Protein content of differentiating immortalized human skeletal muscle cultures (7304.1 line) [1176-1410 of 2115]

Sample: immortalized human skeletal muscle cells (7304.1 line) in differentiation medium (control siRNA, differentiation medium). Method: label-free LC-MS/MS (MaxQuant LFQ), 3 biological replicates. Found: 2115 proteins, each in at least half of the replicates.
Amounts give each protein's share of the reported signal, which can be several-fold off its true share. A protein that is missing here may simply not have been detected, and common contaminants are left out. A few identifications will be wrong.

• WASF2 — 57 ppm
• HERC4 — 56 ppm
• DPP9 — 56 ppm
• SDHB — 56 ppm
• LSM2 — 56 ppm
• AKR1C3/AKR1C1/AKR1C4 — 56 ppm
• AIP — 56 ppm
• RTRAF — 56 ppm
• YKT6 — 56 ppm
• ELOB — 56 ppm
• RPRD1B — 56 ppm
• RAB18 — 56 ppm
• GBP1 — 55 ppm
• NEK9 — 55 ppm
• RFTN1 — 55 ppm
• COMT — 55 ppm
• METAP2 — 55 ppm
• GSDME — 55 ppm
• PRPF31 — 55 ppm
• EHD4 — 55 ppm
• AP1B1 — 54 ppm
• LSM4 — 54 ppm
• HSD17B12 — 54 ppm
• HDHD5 — 54 ppm
• GMPPB — 54 ppm
• C1QBP — 54 ppm
• TMEM33 — 54 ppm
• TMPO — 54 ppm
• ATP1B3 — 53 ppm
• SPCS3 — 53 ppm
• EEF1E1 — 53 ppm
• IGF2BP2 — 53 ppm
• NUP205 — 53 ppm
• IPO9 — 53 ppm
• DAG1 — 53 ppm
• AP3S1 — 53 ppm
• HNRNPLL — 53 ppm
• MAN2A1 — 52 ppm
• PRKAR1A — 52 ppm
• UMPS — 52 ppm
• PTGR1 — 52 ppm
• MARCKSL1 — 52 ppm
• CRTAP — 52 ppm
• RAB5B — 51 ppm
• CUL1 — 51 ppm
• DPYSL3 — 51 ppm
• NRBP1 — 51 ppm
• MTSS2 — 51 ppm
• COPS5 — 51 ppm
• LRPAP1 — 51 ppm
• SLC25A11 — 51 ppm
• NCEH1 — 51 ppm
• LAMB2 — 51 ppm
• RBM39 — 51 ppm
• TRIM25 — 51 ppm
• QDPR — 51 ppm
• TBCD — 50 ppm
• OSBP — 50 ppm
• CNP — 50 ppm
• ACBD3 — 50 ppm
• PPP2R2A — 50 ppm
• RRAS — 49 ppm
• CLINT1 — 49 ppm
• CLTB — 49 ppm
• TCEA1 — 49 ppm
• PRRC1 — 49 ppm
• IDE — 49 ppm
• ZC3H15 — 49 ppm
• APOE — 49 ppm
• PFKM — 49 ppm
• FERMT3 — 49 ppm
• PSMF1 — 49 ppm
• SRRM2 — 48 ppm
• PAPSS1 — 48 ppm
• ATP5F1D — 48 ppm
• DNAJC3 — 48 ppm
• UBE2V2 — 48 ppm
• ADRM1 — 48 ppm
• ELAVL1 — 48 ppm
• MYG1 — 48 ppm
• SORT1 — 48 ppm
• SNX27 — 48 ppm
• COL5A1 — 48 ppm
• PPIF — 48 ppm
• C11orf54 — 47 ppm
• CYC1 — 47 ppm
• DYSF — 47 ppm
• MOGS — 47 ppm
• HNRNPUL1 — 47 ppm
• ARFGAP3 — 47 ppm
• PTPN11 — 47 ppm
• ADSS2 — 47 ppm
• COX6B1 — 47 ppm
• NIPSNAP1 — 46 ppm
• PMPCA — 46 ppm
• IDH3A — 46 ppm
• EIF3J — 46 ppm
• COPS7A — 46 ppm
• EIF3K — 46 ppm
• GRPEL1 — 46 ppm
• NAPRT — 46 ppm
• CUL4B — 46 ppm
• FAM50A — 46 ppm
• YBX3 — 45 ppm
• PIP4K2A — 45 ppm
• UAP1 — 45 ppm
• PSPC1 — 45 ppm
• KIF13B — 45 ppm
• TOLLIP — 45 ppm
• BCAM — 45 ppm
• PXDN — 45 ppm
• TCERG1 — 44 ppm
• TXNDC12 — 44 ppm
• MXRA7 — 44 ppm
• ILKAP — 44 ppm
• ARL6IP5 — 44 ppm
• COPS3 — 43 ppm
• BZW2 — 43 ppm
• NUDCD1 — 43 ppm
• TECR — 43 ppm
• UBLCP1 — 43 ppm
• RAB21 — 43 ppm
• PPFIBP1 — 43 ppm
• TUBB2B — 43 ppm
• GPX7 — 43 ppm
• SEC63 — 43 ppm
• FNTA — 43 ppm
• PLAA — 43 ppm
• STT3B — 43 ppm
• EIF2A — 43 ppm
• ACADM — 43 ppm
• NUP88 — 43 ppm
• CRK — 42 ppm
• CPOX — 42 ppm
• DCXR — 42 ppm
• HECTD1 — 42 ppm
• BLVRB — 42 ppm
• CDH13 — 42 ppm
• TPPP3 — 42 ppm
• SSR1 — 42 ppm
• ACAT2 — 41 ppm
• G3BP2 — 41 ppm
• ERAP1 — 41 ppm
• SMCHD1 — 41 ppm
• MIX23 — 41 ppm
• LMNB1 — 41 ppm
• NDUFS1 — 40 ppm
• SRPRA — 40 ppm
• PARP1 — 40 ppm
• HTRA1 — 40 ppm
• AKAP12 — 40 ppm
• TGFBI — 40 ppm
• HACD3 — 40 ppm
• SDF2 — 40 ppm
• NDRG1 — 40 ppm
• TIMM44 — 40 ppm
• TM9SF3 — 40 ppm
• PRPS1/PRPS1L1 — 40 ppm
• GGT5 — 40 ppm
• HSDL2 — 40 ppm
• P3H3 — 39 ppm
• PPIH — 39 ppm
• RCN2 — 39 ppm
• CAMK2D — 39 ppm
• HAT1 — 39 ppm
• TBL2 — 39 ppm
• RBM4 — 39 ppm
• CUTA — 39 ppm
• SETD7 — 39 ppm
• ALYREF — 39 ppm
• DLAT — 39 ppm
• ENAH — 39 ppm
• GSK3B — 38 ppm
• ITGA5 — 38 ppm
• CUL2 — 38 ppm
• SEPTIN10 — 38 ppm
• ARMT1 — 38 ppm
• CRKL — 38 ppm
• PSMB7 — 38 ppm
• SAA1/SAA2 — 38 ppm
• SLC7A5 — 38 ppm
• CCND3 — 38 ppm
• SIGMAR1 — 38 ppm
• PRPSAP2 — 38 ppm
• CNPY3 — 38 ppm
• CHORDC1 — 38 ppm
• RTCA — 38 ppm
• PPIC — 38 ppm
• ERH — 37 ppm
• NUDCD2 — 37 ppm
• FAM162A — 37 ppm
• CDC42BPB — 37 ppm
• GMPPA — 37 ppm
• ALDH6A1 — 37 ppm
• KGD4 — 37 ppm
• SHD — 37 ppm
• UROD — 37 ppm
• THRAP3 — 37 ppm
• FUS — 36 ppm
• FHL3 — 36 ppm
• FKBP4 — 36 ppm
• GNA11 — 36 ppm
• MPI — 36 ppm
• CRMP1 — 36 ppm
• DNAJC7 — 36 ppm
• PTRH2 — 36 ppm
• NPLOC4 — 36 ppm
• XRN2 — 36 ppm
• CCAR1 — 36 ppm
• GTF2F2 — 36 ppm
• UFD1 — 36 ppm
• VDAC3 — 36 ppm
• SNRPA — 35 ppm
• GNL1 — 35 ppm
• ITGA6 — 35 ppm
• RBPJ — 35 ppm
• SEC24A — 35 ppm
• VAPB — 35 ppm
• ASAH1 — 35 ppm
• PURB — 35 ppm
• DNAJB11 — 35 ppm
• SEPTIN8 — 35 ppm
• DST — 34 ppm
• WDR77 — 34 ppm
• NIPSNAP3A — 34 ppm
• DDRGK1 — 34 ppm
• PPT1 — 34 ppm
• SFXN3 — 34 ppm
• SNTB1 — 34 ppm
• PPIL1 — 33 ppm
• JAGN1 — 33 ppm
• COASY — 33 ppm
• NT5DC3 — 33 ppm
• CNOT1 — 33 ppm
• ALCAM — 33 ppm